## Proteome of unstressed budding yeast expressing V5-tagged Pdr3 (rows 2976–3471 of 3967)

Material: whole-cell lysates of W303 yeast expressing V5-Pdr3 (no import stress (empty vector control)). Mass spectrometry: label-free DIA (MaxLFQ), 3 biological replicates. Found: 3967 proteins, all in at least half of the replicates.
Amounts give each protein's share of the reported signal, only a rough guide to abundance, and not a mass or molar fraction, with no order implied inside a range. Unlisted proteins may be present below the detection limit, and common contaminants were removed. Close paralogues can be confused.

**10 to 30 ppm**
ARK1 (Actin-regulating kinase 1); ARP6 (Actin-like protein ARP6); ATG26 (Sterol 3-beta-glucosyltransferase); CCM1 (Mitochondrial 15S rRNA processing factor CCM1); CDC25 (Cell division control protein 25); CDC8 (Thymidylate kinase); CHS3 (Chitin synthase 3); CIN5 (AP-1-like transcription factor YAP4); CSI1 (Cop9 signalosome-interactor 1); CWC15 (Pre-mRNA-splicing factor CWC15); DFG5 (Mannan endo-1,6-alpha-mannosidase DFG5); ERP6 (Protein ERP6); FOL3 (Dihydrofolate synthetase); GAR1 (H/ACA ribonucleoprotein complex subunit GAR1); GIP3 (GLC7-interacting protein 3); NOC3 (Nucleolar complex-associated protein 3); PDC2 (Protein PDC2); RKM1 (Ribosomal lysine N-methyltransferase 1).
SIR3 (Regulatory protein SIR3); SIR4 (Regulatory protein SIR4); TFG2 (Transcription initiation factor IIF subunit beta); TRS20 (Trafficking protein particle complex subunit 20); VPS33 (Vacuolar protein sorting-associated protein 33); VPS64 (Vacuolar protein sorting-associated protein 64); YGL114W (Putative oligopeptide transporter YGL114W); YHR127W (Uncharacterized protein YHR127W); YKU80 (ATP-dependent DNA helicase II subunit 2); YLR126C (Putative glutamine amidotransferase YLR126C); YLR413W (Cell membrane protein YLR413W).

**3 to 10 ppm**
AAD16 (Putative aryl-alcohol dehydrogenase AAD16); ACE2 (Metallothionein expression activator); ADA2 (SAGA complex subunit ADA2); AGC1 (Mitochondrial aspartate-glutamate transporter AGC1); AGP2 (General amino acid permease AGP2); AIM23 (Altered inheritance of mitochondria protein 23, mitochondrial); ALF1 (Tubulin-specific chaperone B); ALG14 (UDP-N-acetylglucosamine transferase subunit ALG14); ALG7 (UDP-N-acetylglucosamine--dolichyl-phosphate N-acetylglucosaminephosphotransferase); ALY1 (Arrestin-related trafficking adapter 6); ALY2 (Arrestin-related trafficking adapter 3); AME1 (Inner kinetochore subunit AME1); APC1 (Anaphase-promoting complex subunit 1); APL4 (AP-1 complex subunit gamma-1); APM4 (AP-2 complex subunit mu); APN1 (Apurinic-apyrimidinic endonuclease 1); APP1 (Phosphatidate phosphatase APP1); APS1 (AP-1 complex subunit sigma-1); ARG2 (Amino-acid acetyltransferase, mitochondrial).
ASI2 (Protein ASI2); ASK10 (Activator of SKN7 protein 10); AST1 (Protein AST1); ATE1 (Arginyl-tRNA--protein transferase 1); ATG11 (Autophagy-related protein 11); ATG13 (Autophagy-related protein 13); ATG19 (Autophagy-related protein 19); ATG2 (Autophagy-related protein 2); ATG40 (Autophagy-related protein 40); ATH1 (Periplasmic acid trehalase ATH1); ATO2 (Ammonia transport outward protein 2); ATP23 (Mitochondrial inner membrane protease ATP23); ATS1 (Protein KTI13); AVT3 (Vacuolar amino acid transporter 3); AXL2 (Axial budding pattern protein 2); AZF1 (Transcription factor AZF1); BCH2 (Protein BCH2); BDH2 (Probable diacetyl reductase [(R)-acetoin forming] 2); BDP1 (Transcription factor TFIIIB component B'').
BEM3 (GTPase-activating protein BEM3); BEM4 (GTPase-GDP dissociation stimulator BEM4); BER1 (SRR1-like protein BER1); BIG1 (Protein BIG1); BLI1 (Biogenesis of lysosome-related organelles complex 1 subunit BLI1); BMT6 (25S rRNA (uridine(2843)-N(3))-methyltransferase); BNI4 (Protein BNI4); BRE2 (COMPASS component BRE2); BRR1 (Pre-mRNA-splicing factor BRR1); BUB3 (Spindle assembly checkpoint protein BUB3); BUD13 (Pre-mRNA-splicing factor CWC26); BUD22 (Bud site selection protein 22); BUD3 (Bud site selection protein 3); BUD32 (EKC/KEOPS complex subunit BUD32); BUL2 (Ubiquitin ligase-binding protein BUL2); CAC2 (Chromatin assembly factor 1 subunit B); CAF4 (CCR4-associated factor 4); CAT8 (Regulatory protein CAT8); CCW12 (Covalently-linked cell wall protein 12).
CDC15 (Cell division control protein 15); CDC27 (Anaphase-promoting complex subunit CDC27); CDC43 (Geranylgeranyl transferase type-1 subunit beta); CFD1 (Cytosolic Fe-S cluster assembly factor CFD1); CHD1 (Chromo domain-containing protein 1); CHS2 (Chitin synthase 2); CMS1 (Protein CMS1); COA6 (Cytochrome c oxidase assembly factor 6); COG2 (Conserved oligomeric Golgi complex subunit 2); COG5 (Conserved oligomeric Golgi complex subunit 5); COX5B (Cytochrome c oxidase subunit 5B, mitochondrial); CPD1 (2',3'-cyclic-nucleotide 3'-phosphodiesterase); CSM1 (Monopolin complex subunit CSM1); CTI6 (Histone deacetylase complex subunit CTI6); CTK1 (CTD kinase subunit alpha); CTK2 (CTD kinase subunit beta); CTO1 (Cold tolerance protein 1); CUS2 (Cold sensitive U2 snRNA suppressor 2); CUZ1 (CDC48-associated ubiquitin-like/zinc finger protein 1).
CWC2 (Pre-mRNA-splicing factor CWC2); CWC24 (Pre-mRNA-splicing factor CWC24); CWC25 (Pre-mRNA-splicing factor CWC25); CWC27 (Peptidyl-prolyl isomerase CWC27); CYC2 (Cytochrome c mitochondrial import factor CYC2); CYK3 (Cytokinesis protein 3); CYR1 (Adenylate cyclase); DAL81 (Transcriptional activator protein DAL81); DBF20 (Serine/threonine-protein kinase DBF20); DBP8 (ATP-dependent RNA helicase DBP8); DCK1 (DOCK-like protein 1); DCN1 (Defective in cullin neddylation protein 1); DGA1 (Diacylglycerol O-acyltransferase 1); DIG2 (Down-regulator of invasive growth 2); DMA1 (E3 ubiquitin-protein ligase DMA1); DML1 (Protein DML1); DNF3 (Probable phospholipid-transporting ATPase DNF3); DSC3 (DSC E3 ubiquitin ligase complex subunit 3); DSE4 (Glucan endo-1,3-beta-D-glucosidase 1).
DUF1 (DUB-associated factor 1); DUS4 (tRNA-dihydrouridine(20a/20b) synthase [NAD(P)+]); ECM19 (Protein ECM19); ECM25 (Protein ECM25); ECM30 (Protein ECM30); EFM3 (Protein-lysine N-methyltransferase EFM3); EGH1 (Ergosteryl-beta-glucosidase); EMP46 (Protein EMP46); ENV11 (Late endosome and vacuole interface protein 11); EXO84 (Exocyst complex component EXO84); FAA3 (Long-chain-fatty-acid--CoA ligase 3); FAP1 (FKBP12-associated protein 1); FAR10 (Factor arrest protein 10); FDO1 (Protein FDO1); FLC3 (Putative flavin carrier protein 3); FMO1 (Thiol-specific monooxygenase); FMP30 (N-acyl-phosphatidylethanolamine-hydrolyzing phospholipase D, mitochondrial); FMP32 (Protein FMP32, mitochondrial); FMP46 (Putative redox protein FMP46, mitochondrial).
FMS1 (Polyamine oxidase FMS1); FPK1 (Flippase kinase 1); FUN26 (Nucleoside transporter FUN26); FUS3 (Mitogen-activated protein kinase FUS3); FYV10 (GID complex subunit 9); FZF1 (Zinc finger protein FZF1); GAB1 (GPI transamidase component GAB1); GAC1 (Serine/threonine-protein phosphatase 1 regulatory subunit GAC1); GEF1 (Anion/proton exchange transporter GEF1); GEM1 (Mitochondrial Rho GTPase 1); GEP3 (Genetic interactor of prohibitins 3, mitochondrial); GFD1 (mRNA transport factor GFD1); GIN4 (Serine/threonine-protein kinase GIN4); GIP4 (GLC7-interacting protein 4); GIS4 (Protein GIS4); GLG1 (Glycogenin-1); GLG2 (Glycogenin-2); GLN3 (Nitrogen regulatory protein GLN3); GPB2 (Guanine nucleotide-binding protein subunit beta 2).
GPC1 (Glycerophosphocholine acyltransferase 1); GPI13 (GPI ethanolamine phosphate transferase 3); GPI8 (GPI-anchor transamidase); GPX1 (Glutathione peroxidase-like peroxiredoxin 1); GRR1 (SCF E3 ubiquitin ligase complex F-box protein GRR1); GTF1 (Glutamyl-tRNA(Gln) amidotransferase subunit F, mitochondrial); HAL5 (Serine/threonine-protein kinase HAL5); HAP1 (Heme-responsive zinc finger transcription factor HAP1); HAP2 (Transcriptional activator HAP2); HCS1 (DNA polymerase alpha-associated DNA helicase A); HER2 (Glutamyl-tRNA(Gln) amidotransferase subunit A, mitochondrial); HIP1 (Histidine permease); HIR2 (Protein HIR2); HIR3 (Histone transcription regulator 3); HIT1 (Protein HIT1); HMX1 (Heme-binding protein HMX1); HOF1 (Cytokinesis protein 2); HPM1 (Histidine protein methyltransferase 1); HRT3 (F-box protein HRT3).
HSH155 (U2 snRNP component HSH155); HSH49 (Protein HSH49); HSK3 (DASH complex subunit HSK3); HSP30 (30 kDa heat shock protein); HSV2 (SVP1-like protein 2); HTL1 (High temperature lethal protein 1); HXT2 (High-affinity glucose transporter HXT2); HYM1 (Protein HYM1); IES2 (Ino eighty subunit 2); IFM1 (Translation initiation factor IF-2, mitochondrial); IMP2' (Sugar utilization regulatory protein IMP2); INN1 (Ingression protein 1); IPT1 (Inositolphosphotransferase 1); IRA2 (Inhibitory regulator protein IRA2); ISC1 (Inositol phosphosphingolipids phospholipase C); IST3 (U2 snRNP component IST3); JEN1 (Carboxylic acid transporter protein homolog); JNM1 (Nuclear migration protein JNM1); KAR3 (Kinesin-like protein KAR3).
KHA1 (K(+)/H(+) antiporter 1); KIP3 (Kinesin-like protein KIP3); KOG1 (Target of rapamycin complex 1 subunit KOG1); KRE28 (Outer kinetochore KNL1 complex subunit KRE28); KTR7 (Probable mannosyltransferase KTR7); LAA1 (AP-1 accessory protein LAA1); LAM6 (Membrane-anchored lipid-binding protein LAM6); LCB3 (Dihydrosphingosine 1-phosphate phosphatase LCB3); LCB5 (Sphingoid long chain base kinase 5); LDB16 (Protein LDB16); LEU5 (Mitochondrial carrier protein LEU5); LGE1 (Transcriptional regulatory protein LGE1); LIP2 (Octanoyltransferase, mitochondrial); LRP1 (Exosome complex protein LRP1); LSB6 (Phosphatidylinositol 4-kinase LSB6); LST4 (Protein LST4); LTE1 (Guanine nucleotide exchange factor LTE1); LTO1 (Protein LTO1); LUC7 (Protein LUC7).
MAD3 (Spindle assembly checkpoint component MAD3); MAK10 (N-alpha-acetyltransferase 35, NatC auxiliary subunit); MAK3 (N-alpha-acetyltransferase 30); MAK32 (Protein MAK32); MAK5 (ATP-dependent RNA helicase MAK5); MCM16 (Inner kinetochore subunit MCM16); MDM12 (Mitochondrial distribution and morphology protein 12); MDM36 (Mitochondrial distribution and morphology protein 36); MED2 (Mediator of RNA polymerase II transcription subunit 2); MEF2 (Ribosome-releasing factor 2, mitochondrial); MET30 (F-box protein MET30); MET4 (Transcriptional activator of sulfur metabolism MET4); MGS1 (DNA-dependent ATPase MGS1); MIL1 (Probable lipase MIL1); MKK1 (MAP kinase kinase MKK1/SSP32); MKK2 (MAP kinase kinase MKK2/SSP33); MLC2 (Myosin light chain 2); MME1 (Mitochondrial magnesium exporter 1); MMR1 (Mitochondrial MYO2 receptor-related protein 1).
MMS1 (E3 ubiquitin-protein ligase linker protein MMS1); MMT2 (Mitochondrial metal transporter 2); MNL2 (Putative endoplasmic reticulum mannosidase MNL2); MNN4 (Mannosyltransferase regulator 4); MNT3 (Alpha-1,3-mannosyltransferase MNT3); MOD5 (tRNA dimethylallyltransferase); MOT1 (TATA-binding protein-associated factor MOT1); MPC3 (Mitochondrial pyruvate carrier 3); MPO1 (2-hydroxy-palmitic acid dioxygenase MPO1); MPP6 (M-phase phosphoprotein 6 homolog); MRC1 (Mediator of replication checkpoint protein 1); MRD1 (Multiple RNA-binding domain-containing protein 1); MRS3 (Mitochondrial RNA-splicing protein MRS3); MRX10 (MIOREX complex component 10); MSH1 (DNA mismatch repair protein MSH1, mitochondrial); MSH3 (DNA mismatch repair protein MSH3); MSH6 (DNA mismatch repair protein MSH6); MSI1 (Histone-binding protein MSI1); MSL1 (U2 small nuclear ribonucleoprotein B'').
MSN4 (Zinc finger protein MSN4); MSS2 (Protein MSS2, mitochondrial); MSS4 (Phosphatidylinositol 4-phosphate 5-kinase MSS4); MTF1 (Mitochondrial transcription factor 1); MTW1 (Kinetochore-associated protein MTW1); MUD1 (U1 small nuclear ribonucleoprotein A); MUD2 (Splicing factor MUD2); MUP1 (High-affinity methionine permease); NAF1 (H/ACA ribonucleoprotein complex non-core subunit NAF1); NHA1 (Na(+)/H(+) antiporter); NKP1 (Inner kinetochore subunit NKP1); NNF2 (Protein NNF2); NOP14 (Nucleolar complex protein 14); NOP9 (Nucleolar protein 9); NPR3 (Nitrogen permease regulator 3); NSE5 (Non-structural maintenance of chromosome element 5); NUP42 (Nucleoporin NUP42); NUR1 (Nuclear rim protein 1); OCA5 (Oxidant-induced cell-cycle arrest protein 5).
ORC1 (Origin recognition complex subunit 1); ORC4 (Origin recognition complex subunit 4); PCD1 (Peroxisomal coenzyme A diphosphatase 1, peroxisomal); PCL7 (PHO85 cyclin-7); PDR1 (Transcription factor PDR1); PDR12 (ATP-dependent permease PDR12); PEA2 (Protein PEA2); PEP12 (Syntaxin PEP12); PEP5 (E3 ubiquitin-protein ligase PEP5); PER33 (Pore and endoplasmic reticulum protein of 33 kDa); PET8 (Putative mitochondrial carrier protein PET8); PEX1 (Peroxisomal ATPase PEX1); PEX2 (Peroxisomal biogenesis factor 2); PEX31 (Peroxisomal membrane protein PEX31); PFA4 (Palmitoyltransferase PFA4); PHO4 (Phosphate system positive regulatory protein PHO4); PHO90 (Low-affinity phosphate transporter PHO90); PHR1 (Deoxyribodipyrimidine photo-lyase, mitochondrial); PIB1 (E3 ubiquitin-protein ligase PIB1).
PIN2 ([PSI+] induction protein 2); PLP1 (Phosducin-like protein 1); PMA2 (Plasma membrane ATPase 2); PMT3 (Dolichyl-phosphate-mannose--protein mannosyltransferase 3); PMT5 (Dolichyl-phosphate-mannose--protein mannosyltransferase 5); PNS1 (Protein PNS1); POG1 (Transcriptional activator POG1); POP6 (Ribonucleases P/MRP protein subunit POP6); PPE1 (Protein phosphatase methylesterase 1); PPG1 (Serine/threonine-protein phosphatase PP2A-like PPG1); PPS1 (Dual specificity protein phosphatase PPS1); PPZ1 (Serine/threonine-protein phosphatase PP-Z1); PPZ2 (Serine/threonine-protein phosphatase PP-Z2); PRK1 (Actin-regulating kinase PRK1); PRP11 (Pre-mRNA-splicing factor PRP11); PRP40 (Pre-mRNA-processing protein PRP40); PSK2 (Serine/threonine-protein kinase PSK2); PSR1 (Phosphatase PSR1); PTP3 (Tyrosine-protein phosphatase 3).
PUF2 (mRNA-binding protein PUF2); PXR1 (Protein PXR1); RAD1 (DNA repair protein RAD1); RAD18 (Postreplication repair E3 ubiquitin-protein ligase RAD18); RAD3 (General transcription and DNA repair factor IIH helicase subunit XPD/RAD3); RAD9 (DNA repair protein RAD9); RBS1 (RNA-binding suppressor of PAS kinase protein 1); RCO1 (Transcriptional regulatory protein RCO1); REF2 (RNA end formation protein 2); RER2 (Dehydrodolichyl diphosphate synthase complex subunit RER2); RFX1 (RFX-like DNA-binding protein RFX1); RGA1 (Rho-type GTPase-activating protein 1); RGA2 (Rho-type GTPase-activating protein 2); RGD3 (Rho-GTPase-activating protein RGD3); RGT1 (Glucose transport transcription regulator RGT1); RIC1 (Guanine nucleotide exchange factor subunit RIC1); RIM15 (Serine/threonine-protein kinase RIM15); RIX7 (Ribosome biogenesis ATPase RIX7); RKM5 (Ribosomal lysine N-methyltransferase 5).
RMD5 (E3 ubiquitin-protein ligase RMD5); RMD8 (Sporulation protein RMD8); RMR1 (Reduced meiotic recombination protein 1); RNH201 (Ribonuclease H2 subunit A); ROD1 (Protein ROD1); ROX3 (Mediator of RNA polymerase II transcription subunit 19); RPF1 (Ribosome production factor 1); RRP36 (rRNA biogenesis protein RRP36); RRP7 (Ribosomal RNA-processing protein 7); RRT2 (Diphthine methyltransferase); RRT8 (Outer spore wall protein RRT8); RSE1 (Pre-mRNA-splicing factor RSE1); RSN1 (Uncharacterized protein RSN1); RTC1 (Restriction of telomere capping protein 1); RTR1 (RNA polymerase II subunit B1 CTD phosphatase RTR1); RTT101 (Cullin-8); RUD3 (GRIP domain-containing protein RUD3); SCD5 (Protein SCD5); SCS22 (Vesicle-associated membrane protein-associated protein SCS22).
SCY1 (Protein kinase-like protein SCY1); SEA4 (SEH-associated protein 4); SEC1 (Protein transport protein SEC1); SEC20 (Protein transport protein SEC20); SEC39 (Protein transport protein SEC39); SEC5 (Exocyst complex component SEC5); SEC6 (Exocyst complex component SEC6); SEF1 (Putative transcription factor SEF1); SEI1 (Seipin); SEN15 (tRNA-splicing endonuclease subunit SEN15); SEN34 (tRNA-splicing endonuclease subunit SEN34); SET1 (Histone-lysine N-methyltransferase, H3 lysine-4 specific); SFB2 (SED5-binding protein 2); SFL1 (Flocculation suppression protein); SGF73 (SAGA complex subunit SGF73); SHQ1 (Protein SHQ1); SIP1 (SNF1 protein kinase subunit beta-1); SIR2 (NAD-dependent histone deacetylase SIR2); SIW14 (Inositol diphosphatase SIW14).
SKI7 (Superkiller protein 7); SKN1 (Beta-glucan synthesis-associated protein SKN1); SKO1 (CRE-binding bZIP protein SKO1); SMC2 (Structural maintenance of chromosomes protein 2); SMD1 (Small nuclear ribonucleoprotein Sm D1); SMF1 (Manganese transporter SMF1); SNF8 (Vacuolar-sorting protein SNF8); SNP1 (U1 small nuclear ribonucleoprotein 70 kDa homolog); SNT1 (Probable DNA-binding protein SNT1); SOG2 (Leucine-rich repeat-containing protein SOG2); SOV1 (Protein SOV1, mitochondrial); SPC19 (DASH complex subunit SPC19); SPC25 (Kinetochore protein SPC25); SPC34 (DASH complex subunit SPC34); SPC97 (Spindle pole body component SPC97); SPP381 (Pre-mRNA-splicing factor SPP381); SPS19 (Peroxisomal 2,4-dienoyl-CoA reductase SPS19 [(3E)-enoyl-CoA-producing]); SQS1 (Protein SQS1); SRX1 (Sulfiredoxin).
SSF2 (Ribosome biogenesis protein SSF2); SSY5 (SPS-sensor serine protease component SSY5); STB1 (Protein STB1); STE11 (Serine/threonine-protein kinase STE11); STE12 (Protein STE12); STE13 (Dipeptidyl aminopeptidase A); STE4 (Guanine nucleotide-binding protein subunit beta); STE50 (Protein STE50); STP2 (Transcription factor STP2); STR3 (Cystathionine beta-lyase); SUR7 (Protein SUR7); SWC4 (SWR1-complex protein 4); SWT1 (Transcriptional protein SWT1); SYC1 (Protein SYC1); SYF1 (Pre-mRNA-splicing factor SYF1); TAD1 (tRNA-specific adenosine deaminase 1); TAF3 (Transcription initiation factor TFIID subunit 3); TAH11 (Cell division cycle protein CDT1); TCO89 (Target of rapamycin complex 1 subunit TCO89).
TDA11 (Topoisomerase I damage affected protein 11); TDA9 (Probable transcription factor TDA9); TFB1 (General transcription and DNA repair factor IIH subunit TFB1); TFB3 (RNA polymerase II transcription factor B subunit 3); TFB6 (General transcription and DNA repair factor IIH subunit TFB6); TGL2 (Triacylglycerol lipase 2); TGL3 (Triacylglycerol lipase 3); THI12 (4-amino-5-hydroxymethyl-2-methylpyrimidine phosphate synthase THI12); TMA64 (Translation machinery-associated protein 64); TMN2 (Transmembrane 9 superfamily member 2); TNA1 (High-affinity nicotinic acid transporter); TOR2 (Serine/threonine-protein kinase TOR2); TPO1 (Polyamine transporter 1); TPO5 (Polyamine transporter TPO5); TRM112 (Multifunctional methyltransferase subunit TRM112); TRS130 (Trafficking protein particle complex II-specific subunit 130); TRS33 (Trafficking protein particle complex subunit 33); TRS85 (Trafficking protein particle complex III-specific subunit 85); TTI1 (TEL2-interacting protein 1).
TUL1 (Transmembrane E3 ubiquitin-protein ligase 1); TY1B-OR (Transposon Ty1-OR Gag-Pol polyprotein); UBP10 (Ubiquitin carboxyl-terminal hydrolase 10); UBP5 (Ubiquitin carboxyl-terminal hydrolase 5); ULA1 (NEDD8-activating enzyme E1 regulatory subunit); ULP2 (Ubiquitin-like-specific protease 2); UMP1 (Proteasome maturation factor UMP1); UNG1 (Uracil-DNA glycosylase); UPS2 (Protein UPS2, mitochondrial); VAC7 (Vacuolar segregation protein 7); VFA1 (VPS4-associated protein 1); VID22 (Vacuolar import and degradation protein 22); VID28 (GID complex subunit 5); VIR1 (Protein virilizer); VPS16 (Vacuolar protein sorting-associated protein 16); VPS41 (Vacuolar protein sorting-associated protein 41); VPS51 (Vacuolar protein sorting-associated protein 51); VTS1 (RNA-binding protein VTS1); WAR1 (Weak acid resistance protein 1).
YAF9 (Protein AF-9 homolog); YAP1802 (Clathrin coat assembly protein AP180B); YAP3 (AP-1-like transcription factor YAP3); YBL081W (Uncharacterized protein YBL081W); YBL086C (Uncharacterized protein YBL086C); YBP2 (YAP1-binding protein 2); YBR062C (Uncharacterized RING finger protein YBR062C); YBR071W (Uncharacterized protein YBR071W); YCL012C (UPF0357 protein YCL012C); YCR023C (Major facilitator superfamily domain-containing protein YCR023C); YCS4 (Condensin complex subunit 1); YDL180W (Uncharacterized membrane protein YDL180W); YEF1 (ATP-NADH kinase YEF1); YER152C (Uncharacterized protein YER152C); YFR018C (Uncharacterized protein YFR018C); YGR035C (Uncharacterized protein YGR035C); YHC1 (U1 small nuclear ribonucleoprotein C); YHR138C (Uncharacterized protein YHR138C); YHR202W (Uncharacterized protein YHR202W).
YIL055C (Uncharacterized protein YIL055C); YKL018C-A (Uncharacterized protein YKL018C-A); YKL091C (CRAL-TRIO domain-containing protein YKL091C); YKL133C (Protein MRG3-like); YKR078W (Uncharacterized protein YKR078W); YLL032C (KH domain-containing protein YLL032C); YLR001C (FAS1 domain-containing protein YLR001C); YLR118C (Acyl-protein thioesterase 1); YLR149C (Uncharacterized protein YLR149C); YLR152C (Uncharacterized transporter YLR152C); YLR177W (Uncharacterized protein YLR177W); YLR326W (Uncharacterized membrane protein YLR326W); YLR352W (F-box protein YLR352W); YLR407W (Uncharacterized protein YLR407W); YML119W (Uncharacterized protein YML119W); YMR160W (Uncharacterized protein YMR160W); YMR265C (Uncharacterized protein YMR265C); YNL035C (Uncharacterized WD repeat-containing protein YNL035C); YNL320W (Uncharacterized membrane protein YNL320W).
YNR048W (Phospholipid-transporting ATPase accessory subunit CRF1); YNR065C (Uncharacterized membrane glycoprotein YNR065C); YOR238W (Uncharacterized protein YOR238W); YPK9 (Vacuolar cation-transporting ATPase YPK9); YPL113C (Putative 2-hydroxyacid dehydrogenase YPL113C); YPR089W (Dilute domain-containing protein YPR089W); YRR1 (Zinc finger transcription factor YRR1); YSP2 (Membrane-anchored lipid-binding protein YSP2); YUR1 (Probable mannosyltransferase YUR1); ZDS1 (Protein ZDS1); ZRG17 (Protein ZRG17).